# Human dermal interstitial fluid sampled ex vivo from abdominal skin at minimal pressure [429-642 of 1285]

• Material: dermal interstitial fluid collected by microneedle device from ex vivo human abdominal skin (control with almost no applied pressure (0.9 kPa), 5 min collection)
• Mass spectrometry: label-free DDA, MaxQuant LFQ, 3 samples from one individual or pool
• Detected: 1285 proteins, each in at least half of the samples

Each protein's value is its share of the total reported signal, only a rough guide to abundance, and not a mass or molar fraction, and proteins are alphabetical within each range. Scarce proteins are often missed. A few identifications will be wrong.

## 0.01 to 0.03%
• A2ML1 – Alpha-2-macroglobulin-like protein 1 [A8K2U0]
• AAMDC – Mth938 domain-containing protein [Q9H7C9]
• ABHD14B – Putative protein-lysine deacylase ABHD14B [Q96IU4]
• ABRACL – Costars family protein ABRACL [Q9P1F3]
• ACTR1A – Alpha-centractin [P61163]
• ADK – Adenosine kinase [P55263]
• AKR1B10 – Aldo-keto reductase family 1 member B10 [O60218]
• AKR1C3 – Aldo-keto reductase family 1 member C3 [P42330]
• AKR7A2 – Aflatoxin B1 aldehyde reductase member 2 [O43488]
• ALAD – Delta-aminolevulinic acid dehydratase [P13716]
• ALDH7A1 – Alpha-aminoadipic semialdehyde dehydrogenase [P49419]
• ANP32B – Acidic leucine-rich nuclear phosphoprotein 32 family member B [Q92688]
• ANP32E – Acidic leucine-rich nuclear phosphoprotein 32 family member E [Q9BTT0]
• ANXA6 – Annexin A6 [P08133]
• AOX1 – Aldehyde oxidase [Q06278]
• APOE – Apolipoprotein E [P02649]
• APPL2 – DCC-interacting protein 13-beta [Q8NEU8]
• ARPC1B – Actin-related protein 2/3 complex subunit 1B [O15143]
• ARPC3 – Actin-related protein 2/3 complex subunit 3 [O15145]
• ASAH1 – Acid ceramidase [Q13510]
• ASS1 – Argininosuccinate synthase [P00966]
• ATP5F1A – ATP synthase F(1) complex subunit alpha, mitochondrial [P25705]
• ATP6V1A – V-type proton ATPase catalytic subunit A [P38606]
• ATP6V1B2 – V-type proton ATPase subunit B, brain isoform [P21281]
• C11orf54 – Ester hydrolase C11orf54 [Q9H0W9]
• C1QA – Complement C1q subcomponent subunit A [P02745]
• C1R – Complement C1r subcomponent [P00736]
• C1S – Complement C1s subcomponent [P09871]
• CAPN1 – Calpain-1 catalytic subunit [P07384]
• CARHSP1 – Calcium-regulated heat-stable protein 1 [Q9Y2V2]
• CAST – Calpastatin [P20810]
• CAVIN3 – Caveolae-associated protein 3 [Q969G5]
• CES1 – Liver carboxylesterase 1 [P23141]
• CFI – Complement factor I [P05156]
• CLEC3B – Tetranectin [P05452]
• CLIP2 – CAP-Gly domain-containing linker protein 2 [Q9UDT6]
• CMA1 – Chymase [P23946]
• CMPK1 – UMP-CMP kinase [P30085]
• COL14A1 – Collagen alpha-1(XIV) chain [Q05707]
• COL18A1 – Collagen alpha-1(XVIII) chain [P39060]
• COL3A1 – Collagen alpha-1(III) chain [P02461]
• COL6A1 – Collagen alpha-1(VI) chain [P12109]
• COMT – Catechol O-methyltransferase [P21964]
• COPE – Coatomer subunit epsilon [O14579]
• CORO1C – Coronin-1C [Q9ULV4]
• CRYAB – Alpha-crystallin B chain [P02511]
• CST6 – Cystatin-M [Q15828]
• CTHRC1 – Collagen triple helix repeat-containing protein 1 [Q96CG8]
• CTSC – Dipeptidyl peptidase 1 [P53634]
• CTSG – Cathepsin G [P08311]
• CTSL – Procathepsin L [P07711]
• CTTN – Src substrate cortactin [Q14247]
• CYB5R2 – NADH-cytochrome b5 reductase 2 [Q6BCY4]
• DBNL – Drebrin-like protein [Q9UJU6]
• DCTN2 – Dynactin subunit 2 [Q13561]
• DDAH1 – N(G),N(G)-dimethylarginine dimethylaminohydrolase 1 [O94760]
• DDAH2 – Putative hydrolase DDAH2 [O95865]
• DDX17/DDX5 – Probable ATP-dependent RNA helicase DDX17 [Q92841]
• DNAJC8 – DnaJ homolog subfamily C member 8 [O75937]
• DNPH1 – 5-hydroxymethyl-dUMP N-hydrolase [O43598]
• DPP3 – Dipeptidyl peptidase 3 [Q9NY33]
• ECH1 – Delta(3,5)-Delta(2,4)-dienoyl-CoA isomerase, mitochondrial [Q13011]
• ECHDC1 – Ethylmalonyl-CoA decarboxylase [Q9NTX5]
• ECM1 – Extracellular matrix protein 1 [Q16610]
• EEA1 – Early endosome antigen 1 [Q15075]
• EEF1G – Elongation factor 1-gamma [P26641]
• EIF4A1 – Eukaryotic initiation factor 4A-I [P60842]
• EIF4B – Eukaryotic translation initiation factor 4B [P23588]
• EML2 – Echinoderm microtubule-associated protein-like 2 [O95834]
• ENO2 – Gamma-enolase [P09104]
• F2 – Prothrombin [P00734]
• FABP7 – Fatty acid-binding protein, brain [O15540]
• FAHD1 – Oxaloacetate tautomerase FAHD1, mitochondrial [Q6P587]
• FBLN1 – Fibulin-1 [P23142]
• FBLN2 – Fibulin-2 [P98095]
• FDPS – Farnesyl pyrophosphate synthase [P14324]
• GAA – Lysosomal alpha-glucosidase [P10253]
• GALM – Galactose mutarotase [Q96C23]
• GANAB – Neutral alpha-glucosidase AB [Q14697]
• GATD3 – Glutamine amidotransferase-like class 1 domain-containing protein 3, mitochondrial [P0DPI2]
• GBE1 – 1,4-alpha-glucan-branching enzyme [Q04446]
• GGCT – Gamma-glutamylcyclotransferase [O75223]
• GLRX – Glutaredoxin-1 [P35754]
• GM2A – Ganglioside GM2 activator [P17900]
• HCLS1 – Hematopoietic lineage cell-specific protein [P14317]
• HINT2 – Adenosine 5'-monophosphoramidase HINT2 [Q9BX68]
• HNRNPA3 – Heterogeneous nuclear ribonucleoprotein A3 [P51991]
• HNRNPF – Heterogeneous nuclear ribonucleoprotein F [P52597]
• HRG – Histidine-rich glycoprotein [P04196]
• HSD17B10 – 3-hydroxyacyl-CoA dehydrogenase type-2 [Q99714]
• HSPA4 – Heat shock 70 kDa protein 4 [P34932]
• HSPA9 – Stress-70 protein, mitochondrial [P38646]
• HSPD1 – 60 kDa heat shock protein, mitochondrial [P10809]
• IAH1 – Isoamyl acetate-hydrolyzing esterase 1 homolog [Q2TAA2]
• IDH2 – Isocitrate dehydrogenase [NADP], mitochondrial [P48735]
• IGKV1-17 – Immunoglobulin kappa variable 1-17 [P01599]
• IGKV1-5 – Immunoglobulin kappa variable 1-5 [P01602]
• IGLV3-9 – Immunoglobulin lambda variable 3-9 [A0A075B6K5]
• IL18 – Interleukin-18 [Q14116]
• IL1RN – Interleukin-1 receptor antagonist protein [P18510]
• ILF2 – Interleukin enhancer-binding factor 2 [Q12905]
• IMPA2 – Inositol monophosphatase 2 [O14732]
• IPO5 – Importin-5 [O00410]
• JCHAIN – Immunoglobulin J chain [P01591]
• KRT14/KRT17 – Keratin, type I cytoskeletal 14 [P02533]
• KRT5 – Keratin, type II cytoskeletal 5 [P13647]
• LGMN – Legumain [Q99538]
• LSM3 – U6 snRNA-associated Sm-like protein LSm3 [P62310]
• LSM8 – U6 snRNA-associated Sm-like protein LSm8 [O95777]
• LYVE1 – Lymphatic vessel endothelial hyaluronic acid receptor 1 [Q9Y5Y7]
• MARCO – Macrophage receptor MARCO [Q9UEW3]
• MAT2A – S-adenosylmethionine synthase isoform type-2 [P31153]
• ME1 – NADP-dependent malic enzyme [P48163]
• MFAP4 – Microfibril-associated glycoprotein 4 [P55083]
• MRC1 – Macrophage mannose receptor 1 [P22897]
• MTAP – S-methyl-5'-thioadenosine phosphorylase [Q13126]
• MVP – Major vault protein [Q14764]
• MYDGF – Myeloid-derived growth factor [Q969H8]
• NACA – Nascent polypeptide-associated complex subunit alpha, muscle-specific form [E9PAV3]
• NANS – N-acetylneuraminate-9-phosphate synthase [Q9NR45]
• NAPRT – Nicotinate phosphoribosyltransferase [Q6XQN6]
• NDRG2 – Protein NDRG2 [Q9UN36]
• NEDD8 – Ubiquitin-like protein NEDD8 [Q15843]
• NME1 – Nucleoside diphosphate kinase A [P15531]
• NNMT – Nicotinamide N-methyltransferase [P40261]
• NPM1 – Nucleophosmin [P06748]
• NUDT5 – ADP-sugar pyrophosphatase [Q9UKK9]
• NUP107 – Nuclear pore complex protein Nup107 [P57740]
• OSTF1 – Osteoclast-stimulating factor 1 [Q92882]
• PA2G4 – Proliferation-associated protein 2G4 [Q9UQ80]
• PAFAH1B1 – Platelet-activating factor acetylhydrolase IB subunit beta [P43034]
• PAFAH1B2 – Platelet-activating factor acetylhydrolase IB subunit alpha2 [P68402]
• PCBP2 – Poly(rC)-binding protein 2 [Q15366]
• PDCD6IP – Programmed cell death 6-interacting protein [Q8WUM4]
• PGD – 6-phosphogluconate dehydrogenase, decarboxylating [P52209]
• PLD3 – 5'-3' exonuclease PLD3 [Q8IV08]
• PLEC – Plectin [Q15149]
• PLG – Plasminogen [P00747]
• PLIN3 – Perilipin-3 [O60664]
• PNP – Purine nucleoside phosphorylase [P00491]
• PPA1 – Inorganic pyrophosphatase [Q15181]
• PPL – Periplakin [O60437]
• PPP1CB – Serine/threonine-protein phosphatase PP1-beta catalytic subunit [P62140]
• PRCP – Lysosomal Pro-X carboxypeptidase [P42785]
• PRELP – Prolargin [P51888]
• PREP – Prolyl endopeptidase [P48147]
• PRKCSH – Glucosidase 2 subunit beta [P14314]
• PSAT1 – Phosphoserine aminotransferase [Q9Y617]
• PSMB1 – Proteasome subunit beta type-1 [P20618]
• PSMB4 – Proteasome subunit beta type-4 [P28070]
• PSMB8 – Proteasome subunit beta type-8 [P28062]
• PSME1 – Proteasome activator complex subunit 1 [Q06323]
• PSME2 – Proteasome activator complex subunit 2 [Q9UL46]
• PTBP1 – Polypyrimidine tract-binding protein 1 [P26599]
• PTER – N-acetyltaurine hydrolase [Q96BW5]
• PTPA – Serine/threonine-protein phosphatase 2A activator [Q15257]
• PYCARD – Apoptosis-associated speck-like protein containing a CARD [Q9ULZ3]
• PYGB – Glycogen phosphorylase, brain form [P11216]
• QPRT – Nicotinate-nucleotide pyrophosphorylase [carboxylating] [Q15274]
• RAB6B/RAB6A/RAB39A – Ras-related protein Rab-6B [Q9NRW1]
• RBMX – RNA-binding motif protein, X chromosome [P38159]
• RCN1 – Reticulocalbin-1 [Q15293]
• RHOA/RHOC – Transforming protein RhoA [P61586]
• RNASE1 – Ribonuclease pancreatic [P07998]
• RNASET2 – Ribonuclease T2 [O00584]
• RPL10A – Large ribosomal subunit protein uL1 [P62906]
• RPL12 – Large ribosomal subunit protein uL11 [P30050]
• RPL17 – Large ribosomal subunit protein uL22 [P18621]
• RPL18 – Large ribosomal subunit protein eL18 [Q07020]
• RPL4 – Large ribosomal subunit protein uL4 [P36578]
• RPL6 – Large ribosomal subunit protein eL6 [Q02878]
• RPL7A – Large ribosomal subunit protein eL8 [P62424]
• RPS6 – Small ribosomal subunit protein eS6 [P62753]
• RTN4 – Reticulon-4 [Q9NQC3]
• S100A9 – Protein S100-A9 [P06702]
• SAA1/SAA2 – Serum amyloid A-1 protein [P0DJI8]
• SARS1 – Serine--tRNA ligase, cytoplasmic [P49591]
• SEPTIN7 – Septin-7 [Q16181]
• SEPTIN9 – Septin-9 [Q9UHD8]
• SERPINA6 – Corticosteroid-binding globulin [P08185]
• SERPINA7 – Thyroxine-binding globulin [P05543]
• SERPINF2 – Alpha-2-antiplasmin [P08697]
• SORD – Sorbitol dehydrogenase [Q00796]
• SPAG9 – C-Jun-amino-terminal kinase-interacting protein 4 [O60271]
• SPTBN1 – Spectrin beta chain, non-erythrocytic 1 [Q01082]
• SSB – Lupus La protein [P05455]
• STMN1 – Stathmin [P16949]
• SUB1 – Activated RNA polymerase II transcriptional coactivator p15 [P53999]
• SUCLG1 – Succinate--CoA ligase [ADP/GDP-forming] subunit alpha, mitochondrial [P53597]
• TBCA – Tubulin-specific chaperone A [O75347]
• TCEA1 – Transcription elongation factor A protein 1 [P23193]
• TGFBI – Transforming growth factor-beta-induced protein ig-h3 [Q15582]
• TGM3 – Protein-glutamine gamma-glutamyltransferase E [Q08188]
• TLN1 – Talin-1 [Q9Y490]
• TPM1 – Tropomyosin alpha-1 chain [P09493]
• TPM2 – Tropomyosin beta chain [P07951]
• TPT1 – Translationally-controlled tumor protein [P13693]
• TSN – Translin [Q15631]
• TUBA4A – Tubulin alpha-4A chain [P68366]
• TUBB2A/TUBB2B – Tubulin beta-2A chain [Q13885]
• TUBB8 – Tubulin beta-8 chain [Q3ZCM7]
• TUFM – Elongation factor Tu, mitochondrial [P49411]
• TWF2 – Twinfilin-2 [Q6IBS0]
• TXNL1 – Thioredoxin-like protein 1 [O43396]
• UBA2 – SUMO-activating enzyme subunit 2 [Q9UBT2]
• UBE2N – Ubiquitin-conjugating enzyme E2 N [P61088]
• UBE2V2/UBE2V1 – Ubiquitin-conjugating enzyme E2 variant 2 [Q15819]
• UFM1 – Ubiquitin-fold modifier 1 [P61960]
• UGP2 – UTP--glucose-1-phosphate uridylyltransferase [Q16851]
• USP5 – Ubiquitin carboxyl-terminal hydrolase 5 [P45974]
• VASN – Vasorin [Q6EMK4]
• VPS29 – Vacuolar protein sorting-associated protein 29 [Q9UBQ0]
• VTN – Vitronectin [P04004]
• WARS1 – Tryptophan--tRNA ligase, cytoplasmic [P23381]